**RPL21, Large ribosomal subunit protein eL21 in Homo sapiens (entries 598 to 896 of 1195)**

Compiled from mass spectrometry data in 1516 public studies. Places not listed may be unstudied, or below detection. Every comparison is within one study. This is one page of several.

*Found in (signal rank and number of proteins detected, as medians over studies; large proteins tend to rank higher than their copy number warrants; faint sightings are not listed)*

* SW1990 cells — no. 980 of 7000 (1 study)
* skeletal muscle myotubes — no. 680 of 3400 (2 studies, 370 to 1000)
* colon organoids — no. 690 of 3300 (3 studies, 440 to 700)
* mature monocyte-derived dendritic cells — no. 730 of 3800 (1 study)
* retinal pigment epithelium — no. 1000 of 7100 (1 study)
* Ewing sarcoma xenograft tumors (Homo sapiens with Mus musculus) — no. 890 of 5600 (1 study)
* monocyte-derived mature dendritic cells (Homo sapiens with Human alphaherpesvirus 1) — no. 740 of 3900 (1 study)
* air-liquid interface bronchial epithelial cultures (Homo sapiens with Rhinovirus C) — no. 520 of 1900 (1 study)
* lung alveoli — no. 490 of 1700 (1 study)
* A549-hACE2 cells (Homo sapiens with Severe acute respiratory syndrome coronavirus 2) — no. 980 of 6700 (1 study)
* bone marrow mesenchymal stem cells — no. 760 of 4000 (3 studies, 270 to 990)
* A549-hACE2 cells — no. 990 of 6700 (1 study)
* jejunal enterocytes — no. 960 of 6200 (1 study)
* NCI-H1568 cells — no. 1000 of 7200 (1 study)
* glioblastoma cells — no. 870 of 5000 (6 studies, 380 to 1200)
* tumor pericytes — no. 920 of 5600 (1 study)
* bile duct — no. 650 of 2800 (2 studies, 360 to 940)
* oral squamous cell carcinoma tissue — no. 510 of 1700 (1 study)
* MAST109 cells — no. 1200 of 8700 (1 study)
* bronchoalveolar lavage fluid — no. 850 of 4600 (1 study)
* maternal-fetal contact region — no. 430 of 1200 (1 study)
* colorectal adenoma — no. 900 of 5200 (2 studies, 730 to 1100)
* SUIT-2.028 cells — no. 520 of 1700 (1 study)
* sputum — no. 550 of 1900 (2 studies, 470 to 630)
* GSC456 glioblastoma stem cells — no. 1000 of 7000 (1 study)
* pluripotent stem cell-derived neurons — no. 800 of 4100 (1 study)
* subcutaneous adipose tissue — no. 790 of 3900 (3 studies, 470 to 1000)
* SU.86.86 cells — no. 1100 of 7900 (1 study)
* mature scar — no. 480 of 1400 (1 study)
* thoracic aorta — no. 1100 of 6800 (1 study)
* HEK293T cells (Homo sapiens with Human immunodeficiency virus 2) — no. 370 of 820 (1 study)
* SiHa cells — no. 490 of 1400 (1 study)
* pancreatic duct-like organoids — no. 930 of 5200 (2 studies, 500 to 1400)
* embryo — no. 450 of 1200 (1 study)
* iPSC-derived neural cells — no. 1200 of 8300 (1 study)
* hCMEC/D3 cells — no. 970 of 5500 (2 studies, 780 to 1200)
* BPH1 cells — no. 520 of 1600 (1 study)
* cancer-associated fibroblasts — no. 1100 of 6700 (2 studies, 880 to 1300)
* pheochromocytoma cells — no. 800 of 3600 (1 study)
* GAMG cells — no. 1100 of 7000 (2 studies, 830 to 1400)
* low-density neutrophils — no. 750 of 3200 (1 study)
* olfactory bulb — no. 770 of 3300 (1 study)
* liver spheroids — no. 810 of 3700 (2 studies, 430 to 1200)
* pancreatic β-like cell spheroids — no. 650 of 2400 (1 study)
* HEK293T cells (Homo sapiens with Human immunodeficiency virus 1) — no. 380 of 800 (1 study)
* sonicate fluid — no. 700 of 2700 (1 study)
* H460 cells — no. 930 of 4800 (2 studies, 260 to 1600)
* liver — no. 920 of 4700 (20 studies, middle half 690 to 1400)
* embryoid bodies — no. 1100 of 7200 (1 study)
* osteoblasts — no. 1100 of 7100 (1 study)
* urinary bladder — no. 920 of 4600 (1 study)
* Burkitt lymphoma tumor — no. 950 of 4900 (1 study)
* T2 cells — no. 940 of 4700 (1 study)
* dental pulp stem cells — no. 910 of 4400 (1 study)
* cortex-derived Silk-Ovarioids — no. 330 of 580 (1 study)
* iPSC-derived cortical neurons — no. 1000 of 5500 (2 studies, 550 to 1500)
* THP-1 macrophages (Homo sapiens with Vaccinia virus) — no. 1200 of 7200 (1 study)
* RC-K8 cells — no. 1200 of 7800 (1 study)
* PeTa cells — no. 840 of 3700 (1 study)
* dermal microvascular endothelial cells — no. 1100 of 6700 (2 studies, 630 to 1600)
* myocardium — no. 740 of 2800 (1 study)
* bladder cancer cell lines — no. 980 of 4900 (1 study)
* cortical organoids — no. 990 of 4900 (4 studies, 700 to 1100)
* chronic lymphocytic leukemia cells — no. 900 of 4000 (2 studies, 870 to 930)
* pancreatic tumor epithelium — no. 800 of 3200 (1 study)
* Mast97 cells — no. 1300 of 8700 (1 study)
* RERF-LC-KJ cells — no. 820 of 3300 (1 study)
* differentiated neural progenitor cells — no. 1100 of 5900 (1 study)
* osteosarcoma cells — no. 1200 of 7100 (1 study)
* thyroid gland — no. 920 of 4000 (3 studies, 290 to 950)
* medulla-derived Silk-Ovarioids — no. 360 of 580 (1 study)
* cultured breast cell line — no. 1200 of 6900 (1 study)
* intervertebral disc — no. 550 of 1400 (1 study)
* acute myeloid leukemia cells — no. 980 of 4300 (1 study)
* kidney tubules — no. 1100 of 5000 (1 study)
* bone marrow-derived mesenchymal stromal cells — no. 390 of 650 (1 study)
* interventricular septum — no. 1100 of 5400 (1 study)
* Patu-T cells — no. 800 of 2800 (1 study)
* muscle-tendon tissue — no. 840 of 3000 (1 study)
* NB1 cells — no. 1400 of 8300 (2 studies, 260 to 2600)
* RD cells (Homo sapiens with Enterovirus A71) — no. 790 of 2600 (1 study)
* left atrium — no. 1100 of 5300 (1 study)
* iPS cells — no. 970 of 3800 (4 studies, 87 to 1600)
* endothelial cells — no. 810 of 2700 (2 studies, 580 to 1000)
* Panc 10.05 cells — no. 1200 of 5500 (1 study)
* duodenum — no. 610 of 1500 (1 study)
* KYSE-270 cells — no. 1400 of 8300 (1 study)
* MDA-MB-231-LM2 cells — no. 1200 of 5600 (1 study)
* bone marrow leukemic blasts — no. 740 of 2200 (1 study)
* astrocytes — no. 1000 of 4000 (3 studies, 340 to 1000)
* adipocytes — no. 970 of 3700 (2 studies, 760 to 1200)
* UPMD2 cells — no. 900 of 3200 (1 study)
* urothelial tumor cells — no. 980 of 3700 (1 study)
* UPMM3 cells — no. 920 of 3200 (1 study)
* skin dermal-epidermal junction — no. 490 of 920 (1 study)
* ReN-derived astrocytes — no. 780 of 2300 (1 study)
* distal colon — no. 640 of 1600 (1 study)
* iPSC-derived neuronal cells — no. 1400 of 7600 (1 study)
* meningioma — no. 750 of 2100 (1 study)
* prefrontal cortex — no. 1500 of 8500 (1 study)
* gingival epithelial cells — no. 550 of 1100 (1 study)
* TT cells — no. 1500 of 8100 (1 study)
* sensorimotor cortex — no. 940 of 3200 (1 study)
* B cells — no. 890 of 2900 (3 studies, 790 to 970)
* skin — no. 940 of 3200 (12 studies, middle half 380 to 1200)
* nasal mucosa — no. 820 of 2400 (2 studies, 440 to 1200)
* tumor-associated macrophages — no. 1100 of 4700 (2 studies, 770 to 1500)
* retina — no. 1100 of 4100 (2 studies, 650 to 1500)
* urothelial tumoroids — no. 1000 of 3800 (1 study)
* neuroepithelial stem cells — no. 960 of 3200 (1 study)
* chorionic villi — no. 660 of 1500 (1 study)
* thrombus — no. 810 of 2300 (1 study)
* 3D bone model — no. 980 of 3300 (1 study)
* right atrium — no. 1200 of 5200 (2 studies, 1200 to 1300)
* paraganglioma — no. 1000 of 3500 (1 study)
* honeycomb cyst airway — no. 1000 of 3500 (1 study)
* kidney cortex — no. 960 of 3100 (3 studies, 47 to 1700)
* middle temporal gyrus — no. 980 of 3200 (1 study)
* hepatic progenitor cells — no. 1000 of 3400 (1 study)
* HCA2 fibroblasts — no. 770 of 2000 (1 study)
* transplanted colon organoids — no. 1200 of 4700 (1 study)
* trophoblast stem cells — no. 1300 of 5200 (2 studies, 260 to 2300)
* high-grade glioma — no. 1000 of 3500 (2 studies, 900 to 1200)
* bone marrow stromal stem cells — no. 1100 of 3700 (1 study)
* carotid atherosclerotic plaque — no. 1200 of 4400 (1 study)
* K029A cells — no. 1400 of 6600 (1 study)
* endometrial organoids — no. 580 of 1100 (1 study)
* proximal colon — no. 700 of 1600 (1 study)
* UPMM2 cells — no. 970 of 3000 (1 study)
* hippocampal graft (Homo sapiens with Mus musculus) — no. 1600 of 7600 (1 study)
* HCC38 cells — no. 550 of 960 (1 study)
* circulating osteoprogenitor cells — no. 960 of 2900 (1 study)
* decidua — no. 780 of 1900 (1 study)
* OCI-Ly1 cells — no. 1600 of 7900 (1 study)
* fibroblastic foci — no. 810 of 2000 (2 studies, 410 to 1200)
* peripheral blood leukocytes — no. 1200 of 4100 (1 study)
* monocytes — no. 990 of 2900 (4 studies, 440 to 1200)
* ileum — no. 1100 of 3500 (1 study)
* aortic smooth muscle cells — no. 1400 of 5300 (1 study)
* MFM223 and MDA-MB-231 cells — no. 1600 of 6900 (1 study)
* left ventricle — no. 1300 of 5000 (5 studies, 440 to 1500)
* sperm — no. 1300 of 4500 (4 studies, 930 to 1900)
* CHP-212 cells — no. 830 of 1900 (1 study)
* breast lobules — no. 580 of 900 (1 study)
* Tig120 fibroblasts — no. 1100 of 3500 (1 study)
* ileal surface epithelium — no. 630 of 1100 (1 study)
* intrahepatic cholangiocarcinoma cell lines — no. 1000 of 2700 (1 study)
* dental pulp — no. 570 of 870 (1 study)
* SCaBER cells — no. 1400 of 5400 (1 study)
* brain — no. 1400 of 4900 (4 studies, 230 to 2300)
* placenta — no. 980 of 2500 (1 study)
* visceral adipose tissue — no. 950 of 2400 (2 studies, 940 to 960)
* medulla oblongata — no. 1100 of 2900 (1 study)
* UM-UC-3 cells — no. 1300 of 4100 (2 studies, 920 to 1600)
* myospheres — no. 980 of 2500 (1 study)
* internal thoracic artery endothelial cells — no. 1100 of 3000 (1 study)
* medulloblastoma — no. 1800 of 7700 (2 studies, 580 to 2900)
* craniopharyngioma — no. 1200 of 3600 (1 study)
* cerebral cortex — no. 1500 of 5500 (5 studies, 870 to 1600)
* sural nerve — no. 620 of 920 (1 study)
* colon mucosa — no. 1200 of 3300 (3 studies, 680 to 1400)
* low-grade serous ovarian cancer cells — no. 1200 of 3400 (1 study)
* heart — no. 1100 of 2800 (5 studies, 800 to 1600)
* gastric tumor tissue immune cells — no. 840 of 1600 (1 study)
* peripheral blood mononuclear cells — no. 1600 of 5900 (5 studies, 550 to 3100)
* skeletal muscle — no. 1100 of 2700 (11 studies, middle half 780 to 1300)
* cerebellum — no. 1300 of 3700 (4 studies, 1000 to 2100)
* vertebra — no. 1600 of 5700 (1 study)
* urine — no. 1000 of 2300 (1 study)
* COR-L24 cells — no. 2000 of 8500 (1 study)
* tumor interstitial fluid — no. 1000 of 2200 (1 study)
* pancreatic stroma — no. 960 of 2000 (1 study)
* BeWo b30 cells — no. 1400 of 4000 (1 study)
* thyroid — no. 950 of 1900 (3 studies, 740 to 1200)
* intestinal organoids — no. 740 of 1200 (2 studies, 390 to 1100)
* kidney — no. 1200 of 3200 (5 studies, 380 to 2000)
* tear fluid — no. 1200 of 3100 (4 studies, 840 to 1300)
* NCI-H929 cells — no. 2000 of 8500 (1 study)
* femoral artery — no. 1300 of 3600 (1 study)
* dorsolateral prefrontal cortex — no. 1200 of 2800 (1 study)
* MCF7 and T47D cells — no. 2000 of 7400 (1 study)
* epithelium overlying fibroblastic foci — no. 1200 of 2500 (1 study)
* synovial membrane — no. 1900 of 7000 (1 study)
* D283 Med cells — no. 2300 of 9600 (1 study)
* small airway — no. 1200 of 2600 (1 study)
* JJN-3 cells — no. 2100 of 8400 (1 study)
* seminal vesicle — no. 1000 of 1800 (1 study)
* WI-38 cells — no. 1200 of 2500 (1 study)
* BJ fibroblasts — no. 1200 of 2500 (1 study)
* testis — no. 1500 of 3900 (2 studies, 1100 to 1800)
* aortic valve — no. 1500 of 3800 (1 study)
* meninges — no. 1300 of 2800 (2 studies, 1200 to 1300)
* skull — no. 1600 of 4200 (2 studies, 1300 to 1800)
* iPSC-derived retinal pigment epithelium — no. 2100 of 7600 (1 study)
* ABC-1 cells — no. 1400 of 3300 (1 study)
* prostate tumor xenograft — no. 940 of 1500 (1 study)
* TEX cells — no. 2000 of 6800 (1 study)
* CHME3 cells — no. 1500 of 3800 (1 study)
* oocytes — no. 1100 of 1900 (1 study)
* skeletal muscle fibers — no. 1000 of 1800 (3 studies, 980 to 1500)
* colon goblet cells — no. 2000 of 6800 (1 study)
* glomeruli — no. 1500 of 3800 (2 studies, 1100 to 2000)
* terminal ileum — no. 980 of 1500 (1 study)
* pancreatic cancer cell lines — no. 1500 of 3500 (1 study)
* prostate — no. 1300 of 2500 (3 studies, 450 to 1800)
* kidney tubulointerstitium — no. 2100 of 6800 (1 study)
* naive pluripotent stem cells — no. 1700 of 4300 (1 study)
* appendix — no. 1200 of 2000 (1 study)
* iPSC-derived neural stem cells — no. 1000 of 1500 (1 study)
* lymphoblastoid cells — no. 1600 of 3600 (2 studies, 1000 to 2100)
* glomerulus — no. 1100 of 1900 (3 studies, 670 to 1200)
* white matter — no. 1600 of 3600 (3 studies, 1100 to 2100)
* macrophages — no. 1600 of 3600 (2 studies, 1200 to 2100)
* umbilical cord blood — no. 1300 of 2200 (1 study)
* gastric tumor stroma — no. 1100 of 1500 (1 study)
* differentiated neurons — no. 1500 of 3200 (1 study)
* trigeminal ganglion — no. 1300 of 2300 (1 study)
* cervical squamous cell carcinoma cells — no. 2200 of 6300 (1 study)
* pancreatic tumor stroma — no. 1200 of 1900 (1 study)
* blood neutrophils — no. 1700 of 3800 (7 studies, 910 to 2200)
* soleus muscle — no. 1900 of 4700 (2 studies, 860 to 3000)
* LM2 cells — no. 2400 of 7100 (1 study)
* NCI-H292 cells — no. 1300 of 2000 (1 study)
* frontal cortex — no. 1800 of 3900 (4 studies, 860 to 2300)
* MDA-MB-435 cells — no. 1300 of 2000 (1 study)
* brown adipocytes — no. 1600 of 3100 (1 study)
* temporal lobe — no. 1800 of 3800 (1 study)
* brainstem — no. 1900 of 4000 (1 study)
* PANC-1 and stellate cell co-culture — no. 1400 of 2200 (1 study)
* adrenal medulla — no. 1600 of 2400 (1 study)
* mammary xenograft tumor (Homo sapiens with Mus musculus) — no. 3000 of 8100 (1 study)
* colon submucosa/wall — no. 1800 of 3000 (1 study)
* perirhinal cortex — no. 2400 of 4900 (1 study)
* premotor cortex — no. 2100 of 3700 (1 study)
* temporal cortex — no. 2400 of 4800 (2 studies, 2300 to 2500)
* right atrial appendage — no. 2200 of 3900 (1 study)
* neutrophils — no. 2000 of 3100 (4 studies, 1600 to 2600)
* substantia nigra — no. 2500 of 4800 (3 studies, 880 to 2700)
* CA1 region of hippocampus — no. 2700 of 5300 (1 study)
* parietal cortex — no. 2300 of 3700 (1 study)
* HFF cells infected with parasites (Toxoplasma gondii with Homo sapiens) — no. 2600 of 4000 (1 study)
* hippocampus — no. 2800 of 4800 (3 studies, 2500 to 2900)
* entorhinal cortex — no. 2900 of 4800 (1 study)

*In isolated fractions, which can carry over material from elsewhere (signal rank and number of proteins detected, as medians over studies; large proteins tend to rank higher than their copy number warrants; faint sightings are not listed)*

* rhabdomyosarcoma cells, membranes — no. 34 of 4500 (1 study)
* Huh7 cells, polysomes (Homo sapiens with Poliovirus) — no. 18 of 990 (1 study)
* MRC-5 cells, membranes — no. 36 of 2800 (1 study)
* L363 cells, cell surface — no. 40 of 3000 (1 study)
* HEK293 cells, polysome fractions 11-20 — no. 36 of 2300 (1 study)
* HEK293T cells, microsomes — no. 61 of 6400 (1 study)
* myoblasts, membranes — no. 48 of 3000 (1 study)
* ARH-77 cells, cell surface — no. 44 of 2500 (1 study)
* IMR-90 cells, insoluble fraction — no. 76 of 7300 (1 study)
* HEK293 cells, polysome fractions 9-10 — no. 48 of 2900 (1 study)
* BLaER1 cells, chromatin — no. 69 of 4800 (1 study)
* Huh7 cells, polysomes — no. 32 of 990 (1 study)
* mammary epithelial cells, ribosomes — no. 32 of 880 (1 study)
* virions (Zaire ebolavirus with Homo sapiens) — no. 64 of 3300 (1 study)
* AC16 cells, extracellular vesicles — no. 51 of 2000 (1 study)
* HEK293F cells, sucrose cushion pellet — no. 53 of 2000 (1 study)
* Huh7 cells, polysomes (Homo sapiens with Dengue virus) — no. 38 of 880 (1 study)
* U2OS cells, microtubule-enriched residue — no. 88 of 2800 (1 study)
* HEK293F cells, microsomes — no. 99 of 3500 (1 study)
* fibroblasts, organelles (Homo sapiens with Murine respirovirus) — no. 140 of 6700 (1 study)
* Huh7 cells, polysomes (Homo sapiens with Zika virus) — no. 53 of 960 (1 study)
* fibroblasts, organelles — no. 150 of 6700 (1 study)
* RT4 cells, amyloid fraction — no. 65 of 1300 (1 study)
* SK-OV-3 cells, extracellular vesicles — no. 62 of 1200 (1 study)
* HPDE6-C7 cells, cell-derived extracellular matrix — no. 44 of 570 (1 study)
* K562 cells, mitochondria insoluble fraction — no. 99 of 2700 (1 study)
* U-87 MG cells, histones — no. 34 of 320 (1 study)
* myeloma plasma cells, cell surface — no. 88 of 2000 (1 study)
* EBV B lymphoblastoid cells, cell surface — no. 100 of 2700 (1 study)
* 16HBE14o- cells, microvesicles — no. 120 of 3800 (1 study)
* BEL-1 cells, cell surface — no. 100 of 2300 (1 study)
* RS4;11 cells, cell surface — no. 110 of 2600 (1 study)
* A549 cells, nucleus — no. 87 of 1500 (1 study)
* KOPN-8 cells, cell surface — no. 100 of 2100 (1 study)
* CD138+ myeloma plasma cells, cell surface — no. 51 of 510 (1 study)
* HEK293F cells, cytosol — no. 120 of 2900 (1 study)
* RPMI 8226 cells, cell surface — no. 130 of 2900 (2 studies, 89 to 160)
* HT-1197 cells, amyloid fraction — no. 91 of 1500 (1 study)
* SK-N-AS cells, plasma membrane — no. 160 of 4400 (1 study)
* H1299 cells, nuclear inclusions — no. 140 of 3300 (1 study)
* HEK293 cells, extracellular vesicles — no. 68 of 770 (1 study)
* NCCIT cells, membranes — no. 150 of 3400 (1 study)
* BEAS-2B cells, cytoplasm — no. 160 of 3800 (1 study)
* NGP cells, plasma membrane — no. 200 of 5500 (1 study)
* RL95-2 cells, extracellular vesicles — no. 100 of 1400 (1 study)
* HEK293F cells, cytoplasm — no. 210 of 5700 (1 study)
* SH-SY5Y cells, plasma membrane — no. 190 of 4600 (1 study)
* BV-173 cells, cell surface — no. 150 of 2500 (1 study)
* REH cells, cell surface — no. 140 of 2300 (1 study)
* K562 cells, mitochondria soluble fraction — no. 140 of 2200 (1 study)
* 16HBE14o- cells, microvesicles (Homo sapiens with Mycobacteroides abscessus) — no. 210 of 4500 (1 study)
* fetal cortex cerebroids, soluble ECM fraction — no. 160 of 2800 (1 study)
* TOM-1 cells, cell surface — no. 150 of 2300 (1 study)
* AMO-1 cells, cell surface — no. 160 of 2600 (3 studies, 79 to 310)
* iPSC-derived cardiac fibroblast matrix, decellularized extracellular matrix — no. 240 of 5700 (1 study)
* Expi293F cells, ribosomes — no. 68 of 410 (1 study)